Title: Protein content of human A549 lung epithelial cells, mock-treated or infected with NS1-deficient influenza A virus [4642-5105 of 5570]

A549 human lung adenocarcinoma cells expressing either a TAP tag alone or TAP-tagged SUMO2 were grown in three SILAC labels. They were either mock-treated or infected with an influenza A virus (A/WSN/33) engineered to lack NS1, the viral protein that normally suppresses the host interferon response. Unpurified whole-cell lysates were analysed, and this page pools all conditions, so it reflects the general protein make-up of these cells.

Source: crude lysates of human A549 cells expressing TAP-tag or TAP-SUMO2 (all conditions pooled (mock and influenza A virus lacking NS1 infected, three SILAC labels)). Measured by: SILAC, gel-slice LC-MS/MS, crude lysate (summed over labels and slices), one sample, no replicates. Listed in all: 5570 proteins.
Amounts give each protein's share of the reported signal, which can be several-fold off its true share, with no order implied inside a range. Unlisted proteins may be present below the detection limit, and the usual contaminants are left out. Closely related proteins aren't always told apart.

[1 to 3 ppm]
AAMDC (Mth938 domain-containing protein)
ABCB7 (Iron-sulfur clusters transporter ABCB7, mitochondrial)
ABHD6 (Monoacylglycerol lipase ABHD6)
ACSF3 (Malonate--CoA ligase ACSF3, mitochondrial)
ACY1 (Aminoacylase-1)
ADAM9 (Disintegrin and metalloproteinase domain-containing protein 9)
ADGRG1 (Adhesion G-protein coupled receptor G1)
ADGRL2 (Adhesion G protein-coupled receptor L2)
AFF4 (AF4/FMR2 family member 4)
AFG2B (ATPase family gene 2 protein homolog B)
AGMAT (Guanidino acid hydrolase, mitochondrial)
AGPAT1 (1-acyl-sn-glycerol-3-phosphate acyltransferase alpha)
AGPAT3 (1-acyl-sn-glycerol-3-phosphate acyltransferase gamma)
AIG1 (Androgen-induced gene 1 protein)
AKTIP (AKT-interacting protein)
ALKBH7 (Alpha-ketoglutarate-dependent dioxygenase alkB homolog 7, mitochondrial)
ANKRD2 (Ankyrin repeat domain-containing protein 2)
ANTKMT (Adenine nucleotide translocase lysine N-methyltransferase)
AP1S3 (AP-1 complex subunit sigma-3)
AP4S1 (AP-4 complex subunit sigma-1)
ARAP1 (Arf-GAP with Rho-GAP domain, ANK repeat and PH domain-containing protein 1)
ARF3 (ADP-ribosylation factor 3)
ARHGDIB (Rho GDP-dissociation inhibitor 2)
ARID4A (AT-rich interactive domain-containing protein 4A)
ARLN (Sarcoplasmic/endoplasmic reticulum calcium ATPase regulator ARLN)
ARMC8 (Armadillo repeat-containing protein 8)
ARRB1 (Beta-arrestin-1)
ARRB2 (Beta-arrestin-2)
AS3MT (Arsenite methyltransferase)
ASCC1 (Activating signal cointegrator 1 complex subunit 1)
ASF1B (Histone chaperone ASF1B)
ASRGL1 (Isoaspartyl peptidase/L-asparaginase)
ATAD5 (ATPase family AAA domain-containing protein 5)
ATF7IP (Activating transcription factor 7-interacting protein 1)
ATG16L1 (Autophagy-related protein 16-1)
ATG2A (Autophagy-related protein 2 homolog A)
ATG5 (Autophagy protein 5)
ATP5PF (ATP synthase peripheral stalk subunit F6, mitochondrial)
AURKA (Aurora kinase A)
AURKB (Aurora kinase B)
B4GAT1 (Beta-1,4-glucuronyltransferase 1)
B9D2 (B9 domain-containing protein 2)
BAK1 (Bcl-2 homologous antagonist/killer)
BCL2L12 (Bcl-2-like protein 12)
BET1L (BET1-like protein)
BLOC1S4 (Biogenesis of lysosome-related organelles complex 1 subunit 4)
BOD1 (Biorientation of chromosomes in cell division protein 1)
BOLA1 (BolA-like protein 1)
BORCS6 (BLOC-1-related complex subunit 6)
BRMS1 (Breast cancer metastasis-suppressor 1)
C19orf12 (Protein C19orf12)
C2orf76 (UPF0538 protein C2orf76)
CASP2 (Caspase-2)
CCDC106 (Coiled-coil domain-containing protein 106)
CCDC50 (Coiled-coil domain-containing protein 50)
CCNC (Cyclin-C)
CCNL1 (Cyclin-L1)
CCNY (Cyclin-Y)
CDK5RAP2 (CDK5 regulatory subunit-associated protein 2)
CDKN1A (Cyclin-dependent kinase inhibitor 1)
CDKN2AIP (CDKN2A-interacting protein)
CEACAM1 (Cell adhesion molecule CEACAM1)
CENPH (Centromere protein H)
CEP131 (Centrosomal protein of 131 kDa)
CEP97 (Centrosomal protein of 97 kDa)
CERS6 (Ceramide synthase 6)
CETN3 (Centrin-3)
CFAP418 (Cilia- and flagella-associated protein 418)
CHID1 (Chitinase domain-containing protein 1)
CHMP4C (Charged multivesicular body protein 4c)
CHTF8 (Chromosome transmission fidelity protein 8 homolog)
CKAP2 (Cytoskeleton-associated protein 2)
CKS2 (Cyclin-dependent kinases regulatory subunit 2)
CLDN3 (Claudin-3)
CLEC3B (Tetranectin)
CLIP2 (CAP-Gly domain-containing linker protein 2)
CMTM6 (CKLF-like MARVEL transmembrane domain-containing protein 6)
CNNM4 (Metal transporter CNNM4)
CNOT4 (CCR4-NOT transcription complex subunit 4)
CNOT8 (CCR4-NOT transcription complex subunit 8)
COA4 (Cytochrome c oxidase assembly factor 4 homolog, mitochondrial)
COG1 (Conserved oligomeric Golgi complex subunit 1)
COL4A2 (Collagen alpha-2(IV) chain)
COL5A2 (Collagen alpha-2(V) chain)
COMMD3-BMI1 (Polycomb complex protein BMI-1)
CRAT (Carnitine O-acetyltransferase)
CRCP (DNA-directed RNA polymerase III subunit RPC9)
CREG1 (Protein CREG1)
CRELD2 (Protein disulfide isomerase CRELD2)
CRLF3 (Cytokine receptor-like factor 3)
CSNK1D (Casein kinase I isoform delta)
CSTF2T (Cleavage stimulation factor subunit 2 tau variant)
CTSS (Cathepsin S)
CUX1 (Homeobox protein cut-like 1)
DAPK1 (Death-associated protein kinase 1)
DAPK3 (Death-associated protein kinase 3)
DBR1 (Lariat debranching enzyme)
DDHD2 (Triacylglycerol hydrolase DDHD2)
DDX49 (Probable ATP-dependent RNA helicase DDX49)
DGAT1 (Diacylglycerol O-acyltransferase 1)
DGKA (Diacylglycerol kinase alpha)
DIAPH3 (Protein diaphanous homolog 3)
DIS3L (DIS3-like exonuclease 1)
DKK1 (Dickkopf-related protein 1)
DMAC2L (ATP synthase subunit s, mitochondrial)
DMAP1 (DNA methyltransferase 1-associated protein 1)
DMXL2 (DmX-like protein 2)
DNAJC12 (DnaJ homolog subfamily C member 12)
DNAJC21 (DnaJ homolog subfamily C member 21)
DNAL1 (Dynein axonemal light chain 1)
DPP8 (Dipeptidyl peptidase 8)
DPY19L1 (Protein C-mannosyl-transferase DPY19L1)
DPY30 (Protein dpy-30 homolog)
DTWD1 (tRNA-uridine aminocarboxypropyltransferase 1)
DTX2 (Probable E3 ubiquitin-protein ligase DTX2)
ECT2 (Protein ECT2)
EDC3 (Enhancer of mRNA-decapping protein 3)
EED (Polycomb protein EED)
EHMT1 (Histone-lysine N-methyltransferase EHMT1)
EHMT2 (Histone-lysine N-methyltransferase EHMT2)
EIF2D (Eukaryotic translation initiation factor 2D)
ENDOG (Endonuclease G, mitochondrial)
EP300 (Histone acetyltransferase p300)
EPN2 (Epsin-2)
ERF (ETS domain-containing transcription factor ERF)
EVPL (Envoplakin)
EXD2 (Exonuclease 3'-5' domain-containing protein 2)
EZH2/EZH1 (Histone-lysine N-methyltransferase EZH2)
FAM3A (Protein FAM3A)
FARS2 (Phenylalanine--tRNA ligase, mitochondrial)
FBXO30 (F-box only protein 30)
FBXO44 (F-box only protein 44)
FCHO2 (F-BAR domain only protein 2)
FHIP2B (FHF complex subunit HOOK-interacting protein 2B)
FN3K (Fructosamine-3-kinase)
FNBP4 (Formin-binding protein 4)
FOXRED1 (FAD-dependent oxidoreductase domain-containing protein 1)
FSAF1 (40S small subunit processome assembly factor 1)
FYTTD1 (UAP56-interacting factor)
GALC (Galactocerebrosidase)
GALNS (N-acetylgalactosamine-6-sulfatase)
GATAD1 (GATA zinc finger domain-containing protein 1)
GATAD2A (Transcriptional repressor p66-alpha)
GFER (FAD-linked sulfhydryl oxidase ALR)
GGA2 (ADP-ribosylation factor-binding protein GGA2)
GGCX (Vitamin K-dependent gamma-carboxylase)
GLRX2 (Glutaredoxin-2, mitochondrial)
GNG5 (Guanine nucleotide-binding protein G(I)/G(S)/G(O) subunit gamma-5)
GOLM1 (Golgi membrane protein 1)
GON7 (EKC/KEOPS complex subunit GON7)
GPATCH11 (G patch domain-containing protein 11)
GPRIN3 (G protein-regulated inducer of neurite outgrowth 3)
GTF2A2 (Transcription initiation factor IIA subunit 2)
H2AC6/H2AC25/H2AC4 (Histone H2A type 1-C)
HACL1 (2-hydroxyacyl-CoA lyase 1)
HDHD2 (Haloacid dehalogenase-like hydrolase domain-containing protein 2)
HPS5 (BLOC-2 complex member HPS5)
HSBP1 (Heat shock factor-binding protein 1)
HSP90AA2P (Heat shock protein HSP 90-alpha A2)
HSPA13 (Heat shock 70 kDa protein 13)
HSPA1L (Heat shock 70 kDa protein 1-like)
IDNK (Probable gluconokinase)
IFNL1 (Interferon lambda-1)
IFT122 (Intraflagellar transport protein 122 homolog)
IGSF3 (Immunoglobulin superfamily member 3)
INCENP (Inner centromere protein)
INO80E (INO80 complex subunit E)
INTS10 (Integrator complex subunit 10)
INTS14 (Integrator complex subunit 14)
INTS8 (Integrator complex subunit 8)
IQSEC2 (IQ motif and SEC7 domain-containing protein 2)
IRAK1 (Interleukin-1 receptor-associated kinase 1)
IRS1 (Insulin receptor substrate 1)
ITFG1 (T-cell immunomodulatory protein)
ITPK1 (Inositol-tetrakisphosphate 1-kinase)
ITSN1 (Intersectin-1)
IVNS1ABP (Influenza virus NS1A-binding protein)
JMJD1C (Probable JmjC domain-containing histone demethylation protein 2C)
JMY (Junction-mediating and -regulatory protein)
JOSD2 (Josephin-2)
JUN (Transcription factor Jun)
JUND (Transcription factor JunD)
KAT6B (Histone acetyltransferase KAT6B)
KCTD15 (BTB/POZ domain-containing protein KCTD15)
KCTD21 (BTB/POZ domain-containing protein KCTD21)
KDM5C (Lysine-specific demethylase 5C)
KIAA1143 (Uncharacterized protein KIAA1143)
KIAA1217 (Sickle tail protein homolog)
KIF15 (Kinesin-like protein KIF15)
KIF22 (Kinesin-like protein KIF22)
KIF3A (Kinesin-like protein KIF3A)
KIFC1 (Kinesin-like protein KIFC1)
KLF16 (Krueppel-like factor 16)
KLHDC4 (Kelch domain-containing protein 4)
LNPK (Endoplasmic reticulum junction formation protein lunapark)
LRIF1 (Ligand-dependent nuclear receptor-interacting factor 1)
LRWD1 (Leucine-rich repeat and WD repeat-containing protein 1)
LUM (Lumican)
LYRM7 (Complex III assembly factor LYRM7)
MAEA (E3 ubiquitin-protein transferase MAEA)
MAML1 (Mastermind-like protein 1)
MAN2C1 (Alpha-mannosidase 2C1)
MAP3K20 (Mitogen-activated protein kinase kinase kinase 20)
MAP3K7 (Mitogen-activated protein kinase kinase kinase 7)
MARK3 (MAP/microtubule affinity-regulating kinase 3)
MAX (Protein max)
MBD2 (Methyl-CpG-binding domain protein 2)
MCUB (Calcium uniporter regulatory subunit MCUb, mitochondrial)
MCUR1 (Mitochondrial calcium uniporter regulator 1)
MED10 (Mediator of RNA polymerase II transcription subunit 10)
MED15 (Mediator of RNA polymerase II transcription subunit 15)
MED17 (Mediator of RNA polymerase II transcription subunit 17)
MED22 (Mediator of RNA polymerase II transcription subunit 22)
MED29 (Mediator of RNA polymerase II transcription subunit 29)
METTL21A (Protein N-lysine methyltransferase METTL21A)
MICAL3 ([F-actin]-monooxygenase MICAL3)
MIOS (GATOR2 complex protein MIOS)
MLYCD (Malonyl-CoA decarboxylase, mitochondrial)
MMADHC (Cobalamin trafficking protein CblD)
MOB3A (MOB kinase activator 3A)
MRFAP1 (MORF4 family-associated protein 1)
MRPL35 (Large ribosomal subunit protein bL35m)
MRPL42 (Large ribosomal subunit protein mL42)
MRPL54 (Large ribosomal subunit protein mL54)
MRPS18C (Small ribosomal subunit protein bS18m)
MSL1 (Male-specific lethal 1 homolog)
MSRB3 (Methionine-R-sulfoxide reductase B3)
MTARC1 (Mitochondrial amidoxime-reducing component 1)
MTCL2 (Microtubule cross-linking factor 2)
MTR (Methionine synthase)
MYO19 (Unconventional myosin-XIX)
NAA38 (N-alpha-acetyltransferase 38, NatC auxiliary subunit)
NAF1 (H/ACA ribonucleoprotein complex non-core subunit NAF1)
NAT9 (Alpha/beta-tubulin-N-acetyltransferase 9)
NAXD (ATP-dependent (S)-NAD(P)H-hydrate dehydratase)
NBEAL2 (Neurobeachin-like protein 2)
NBR1 (Next to BRCA1 gene 1 protein)
NCAPH2 (Condensin-2 complex subunit H2)
NCBP2AS2 (Protein NCBP2AS2)
NDC1 (Nucleoporin NDC1)
NDUFAF6 (NADH dehydrogenase (ubiquinone) complex I, assembly factor 6)
NEBL (Nebulette)
NECAP1 (Adaptin ear-binding coat-associated protein 1)
NELFCD (Negative elongation factor C/D)
NES (Nestin)
NFIC (Nuclear factor 1 C-type)
NFIL3 (Nuclear factor interleukin-3-regulated protein)
NFXL1 (NF-X1-type zinc finger protein NFXL1)
NHSL3 (NHS-like protein 3)
NIBAN1 (Protein Niban 1)
NIPA2 (Magnesium transporter NIPA2)
NKIRAS2 (NF-kappa-B inhibitor-interacting Ras-like protein 2)
NOL7 (U3 small nucleolar RNA-associated protein NOL7)
NOPCHAP1 (NOP protein chaperone 1)
NSD3 (Histone-lysine N-methyltransferase NSD3)
NSL1 (Kinetochore-associated protein NSL1 homolog)
NUMB (Protein numb homolog)
ODR4 (Protein odr-4 homolog)
ORC6 (Origin recognition complex subunit 6)
ORMDL1 (ORM1-like protein 1)
ORMDL3 (ORM1-like protein 3)
OSBPL3 (Oxysterol-binding protein-related protein 3)
OTULIN (Ubiquitin thioesterase otulin)
OXLD1 (Oxidoreductase-like domain-containing protein 1)
OXNAD1 (Oxidoreductase NAD-binding domain-containing protein 1)
PAAF1 (Proteasomal ATPase-associated factor 1)
PACSIN3 (Protein kinase C and casein kinase substrate in neurons protein 3)
PALM2AKAP2 (PALM2-AKAP2 fusion protein)
PARP12 (Protein mono-ADP-ribosyltransferase PARP12)
PARP2 (Poly [ADP-ribose] polymerase 2)
PAXBP1 (PAX3- and PAX7-binding protein 1)
PBLD (Phenazine biosynthesis-like domain-containing protein)
PCCA (Propionyl-CoA carboxylase alpha chain, mitochondrial)
PCTP (Phosphatidylcholine transfer protein)
PDCL (Phosducin-like protein)
PEX1 (Peroxisomal ATPase PEX1)
PEX14 (Peroxisomal membrane protein PEX14)
PEX5 (Peroxisomal targeting signal 1 receptor)
PGPEP1 (Pyroglutamyl-peptidase 1)
PHC3 (Polyhomeotic-like protein 3)
PHKA2 (Phosphorylase b kinase regulatory subunit alpha, liver isoform)
PHRF1 (PHD and RING finger domain-containing protein 1)
PIBF1 (Progesterone-induced-blocking factor 1)
PIGO (GPI ethanolamine phosphate transferase 3, catalytic subunit)
PIP4K2A (Phosphatidylinositol 5-phosphate 4-kinase type-2 alpha)
PKP4 (Plakophilin-4)
PLCB4 (1-phosphatidylinositol 4,5-bisphosphate phosphodiesterase beta-4)
PLEKHA7 (Pleckstrin homology domain-containing family A member 7)
PLIN2 (Perilipin-2)
POGLUT3 (Protein O-glucosyltransferase 3)
POLR3E (DNA-directed RNA polymerase III subunit RPC5)
POLR3H (DNA-directed RNA polymerase III subunit RPC8)
POMK (Protein O-mannose kinase)
POMP (Proteasome maturation protein)
POU2F1/POU2F3 (POU domain, class 2, transcription factor 1)
PPFIBP2 (Liprin-beta-2)
PPL (Periplakin)
PPM1A (Protein phosphatase 1A)
PPM1F (Protein phosphatase 1F)
PRKAG2 (5'-AMP-activated protein kinase subunit gamma-2)
PRKRIP1 (PRKR-interacting protein 1)
PRXL2C (Peroxiredoxin-like 2C)
PSMC3IP (Homologous-pairing protein 2 homolog)
PTPRA (Receptor-type tyrosine-protein phosphatase alpha)
PTPRE (Receptor-type tyrosine-protein phosphatase epsilon)
PUM2 (Pumilio homolog 2)
Q6ZSR9 (Uncharacterized protein FLJ45252)
RAB11FIP5 (Rab11 family-interacting protein 5)
RAB33B (Ras-related protein Rab-33B)
RAB39A (Ras-related protein Rab-39A)
RAB43 (Ras-related protein Rab-43)
RAB5IF (GEL complex subunit OPTI)
RABEP1 (Rab GTPase-binding effector protein 1)
RABEP2 (Rab GTPase-binding effector protein 2)
RABEPK (Rab9 effector protein with kelch motifs)
RANBP10 (Ran-binding protein 10)
RASAL2 (Ras GTPase-activating protein nGAP)
RBBP6 (E3 ubiquitin-protein ligase RBBP6)
RBM6 (RNA-binding protein 6)
RCCD1 (RCC1 domain-containing protein 1)
REEP3 (Receptor expression-enhancing protein 3)
REEP6 (Receptor expression-enhancing protein 6)
REPIN1 (DNA-binding protein REPIN1)
REXO4 (RNA exonuclease 4)
RGPD8 (RANBP2-like and GRIP domain-containing protein 8)
RGS20 (Regulator of G-protein signaling 20)
RING1 (E3 ubiquitin-protein ligase RING1)
RIOK2 (Serine/threonine-protein kinase RIO2)
RMDN2 (Regulator of microtubule dynamics protein 2)
RMDN3 (Regulator of microtubule dynamics protein 3)
RMND1 (Required for meiotic nuclear division protein 1 homolog)
RNASEH1 (Ribonuclease H1)
RNASEL (2-5A-dependent ribonuclease)
RNF113A (E3 ubiquitin-protein ligase RNF113A)
RNF220 (E3 ubiquitin-protein ligase RNF220)
RNF7 (RING-box protein 2)
RPF1 (Ribosome production factor 1)
RPP21 (Ribonuclease P protein subunit p21)
SAP30L (Histone deacetylase complex subunit SAP30L)
SARAF (Store-operated calcium entry-associated regulatory factor)
SAT2 (Thialysine N-epsilon-acetyltransferase)
SCOC (Short coiled-coil protein)
SCRN3 (Secernin-3)
SEC11C (Signal peptidase complex catalytic subunit SEC11C)
SELENOF (Selenoprotein F)
SERINC1 (Serine incorporator 1)
SERPINB8 (Serpin B8)
SETD1A (Histone-lysine N-methyltransferase SETD1A)
SGCD (Delta-sarcoglycan)
SHKBP1 (SH3KBP1-binding protein 1)
SINHCAF (SIN3-HDAC complex-associated factor)
SLC25A10 (Mitochondrial dicarboxylate carrier)
SLC25A29 (Mitochondrial basic amino acids transporter)
SLC35B1 (Solute carrier family 35 member B1)
SLC35F6 (Solute carrier family 35 member F6)
SLC39A11 (Zinc transporter ZIP11)
SLC66A3 (Solute carrier family 66 member 3)
SLFN13/SLFN11 (Schlafen family member 13)
SLU7 (Pre-mRNA-splicing factor SLU7)
SMAP1 (Stromal membrane-associated protein 1)
SMIM12 (Small integral membrane protein 12)
SMIM20 (Small integral membrane protein 20)
SMYD4 (Protein-lysine N-methyltransferase SMYD4)
SNAP25 (Synaptosomal-associated protein 25)
SNCG (Gamma-synuclein)
SNX33 (Sorting nexin-33)
SP3 (Transcription factor Sp3)
SPTY2D1 (Protein SPT2 homolog)
SQLE (Squalene monooxygenase)
SRBD1 (S1 RNA-binding domain-containing protein 1)
STK26 (Serine/threonine-protein kinase 26)
STK38 (Serine/threonine-protein kinase 38)
STRA6 (Receptor for retinol uptake STRA6)
STX16 (Syntaxin-16)
STX2 (Syntaxin-2)
STXBP5 (Syntaxin-binding protein 5)
SYF2 (Pre-mRNA-splicing factor SYF2)
SYNGR1 (Synaptogyrin-1)
SYNGR3 (Synaptogyrin-3)
SYNRG (Synergin gamma)
TACC3 (Transforming acidic coiled-coil-containing protein 3)
TAF4 (Transcription initiation factor TFIID subunit 4)
TAF6 (Transcription initiation factor TFIID subunit 6)
TAF6L (TAF6-like RNA polymerase II p300/CBP-associated factor-associated factor 65 kDa subunit 6L)
TANC1 (Protein TANC1)
TANC2 (Protein TANC2)
TAOK2 (Serine/threonine-protein kinase TAO2)
TAOK3 (Serine/threonine-protein kinase TAO3)
TARBP2 (RISC-loading complex subunit TARBP2)
TBC1D8 (TBC1 domain family member 8)
TBL1X/TBL1Y (F-box-like/WD repeat-containing protein TBL1X)
TCEAL4/TCEAL2 (Transcription elongation factor A protein-like 4)
TEAD1 (Transcriptional enhancer factor TEF-1)
TFIP11 (Tuftelin-interacting protein 11)
TGFBRAP1 (Transforming growth factor-beta receptor-associated protein 1)
THBS1 (Thrombospondin-1)
TIMM10B (Mitochondrial import inner membrane translocase subunit Tim10 B)
TIPIN (TIMELESS-interacting protein)
TLCD1 (TLC domain-containing protein 1)
TLE3 (Transducin-like enhancer protein 3)
TMEM164 (Transmembrane protein 164)
TMEM208 (Transmembrane protein 208)
TMEM50B (Transmembrane protein 50B)
TNFRSF10B (Tumor necrosis factor receptor superfamily member 10B)
TNRC6B (Trinucleotide repeat-containing gene 6B protein)
TPBG (Trophoblast glycoprotein)
TPRG1L (Tumor protein p63-regulated gene 1-like protein)
TRAFD1 (TRAF-type zinc finger domain-containing protein 1)
TRANK1 (TPR and ankyrin repeat-containing protein 1)
TRAPPC2B/TRAPPC2 (Trafficking protein particle complex subunit 2B)
TRIM24 (Transcription intermediary factor 1-alpha)
TRIM26 (Tripartite motif-containing protein 26)
TRIML2 (Probable E3 ubiquitin-protein ligase TRIML2)
TRMT11 (tRNA (guanine(10)-N(2))-methyltransferase TRMT11)
TSC22D4 (TSC22 domain family protein 4)
TSKU (Tsukushi)
TSPYL1 (Testis-specific Y-encoded-like protein 1)
TSR2 (Pre-rRNA-processing protein TSR2 homolog)
TSR3 (18S rRNA aminocarboxypropyltransferase)
TTC13 (Tetratricopeptide repeat protein 13)
TUT4 (Terminal uridylyltransferase 4)
TYW3 (tRNA wybutosine-synthesizing protein 3 homolog)
UBAP1 (Ubiquitin-associated protein 1)
UBE2E3 (Ubiquitin-conjugating enzyme E2 E3)
UBIAD1 (UbiA prenyltransferase domain-containing protein 1)
UBR3 (E3 ubiquitin-protein ligase UBR3)
UBTD1 (Ubiquitin domain-containing protein 1)
UBXN7 (UBX domain-containing protein 7)
UNG (Uracil-DNA glycosylase)
USP19 (Ubiquitin carboxyl-terminal hydrolase 19)
USP22 (Ubiquitin carboxyl-terminal hydrolase 22)
USP25 (Ubiquitin carboxyl-terminal hydrolase 25)
VAMP2 (Vesicle-associated membrane protein 2)
VANGL1 (Vang-like protein 1)
VHL (von Hippel-Lindau disease tumor suppressor)
VPS11 (Vacuolar protein sorting-associated protein 11 homolog)
WDR83 (WD repeat domain-containing protein 83)
WDR91 (WD repeat-containing protein 91)
YAF2 (YY1-associated factor 2)
YAP1 (Transcriptional coactivator YAP1)
YJU2 (Splicing factor YJU2)
YPEL5 (Protein yippee-like 5)
YTHDF1 (YTH domain-containing family protein 1)
ZCCHC17 (Zinc finger CCHC domain-containing protein 17)
ZCCHC3 (Zinc finger CCHC domain-containing protein 3)
ZCCHC9 (Zinc finger CCHC domain-containing protein 9)
ZFAND6 (AN1-type zinc finger protein 6)
ZFP36L1 (mRNA decay activator protein ZFP36L1)
ZFTRAF1 (Zinc finger TRAF-type-containing protein 1)
ZMIZ1 (Zinc finger MIZ domain-containing protein 1)
ZNF384 (Zinc finger protein 384)
ZNF444 (Zinc finger protein 444)
ZNF574 (Zinc finger protein 574)
ZNF706 (Zinc finger protein 706)
ZNHIT3 (Zinc finger HIT domain-containing protein 3)

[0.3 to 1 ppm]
ADAM17 (Disintegrin and metalloproteinase domain-containing protein 17)
ANAPC16 (Anaphase-promoting complex subunit 16)
DUSP11 (RNA/RNP complex-1-interacting phosphatase)
FAM89A (Protein FAM89A)
HLCS (Biotin--protein ligase)
MTSS2 (Protein MTSS 2)
MXRA7 (Matrix-remodeling-associated protein 7)
SPG7 (Mitochondrial inner membrane m-AAA protease component paraplegin)
SYS1 (Protein SYS1 homolog)